TG 57:9

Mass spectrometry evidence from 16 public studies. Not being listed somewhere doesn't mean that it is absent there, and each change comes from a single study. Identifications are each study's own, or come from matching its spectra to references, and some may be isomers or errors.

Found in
blood plasma (Homo sapiens) | 2 studies
kidney (Mus musculus) | 2 studies
sciatic nerve (Mus musculus) | 2 studies
liver (Mus musculus) | 2 studies
blood serum (Homo sapiens) | 1 study
aortic valve (Homo sapiens) | 1 study
Hep3B cells (Homo sapiens) | 1 study
retina (Mus musculus) | 1 study
blood plasma (Mus musculus) | 1 study
epididymal adipose tissue (Mus musculus) | 1 study
inguinal adipose tissue (Mus musculus) | 1 study
perigonadal adipose tissue (Mus musculus) | 1 study
blood plasma (Rattus norvegicus) | 1 study
supraspinatus muscle (Rattus norvegicus) | 1 study
colon (Rattus norvegicus) | 1 study
liver (Rattus norvegicus) | 1 study

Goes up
tricuspid aortic valve tissue from female patients with fibro-calcific aortic valve disease; fibrotic vs mildly diseased section: 7.5x (n=6)
tricuspid aortic valve tissue from female patients with fibro-calcific aortic valve disease; calcific vs mildly diseased section: 7x (n=6)
sciatic nerve of mice; db/db diabetic vs db/m control: 1.5x (n=10)
left supraspinatus muscle of rats; 60 days after rotator cuff tear vs before tear: 6.1x (n=5)

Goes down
plasma of female mice with experimental autoimmune encephalomyelitis; lauric acid-rich diet vs normal chow, both with vehicle: 9.4x (n=9)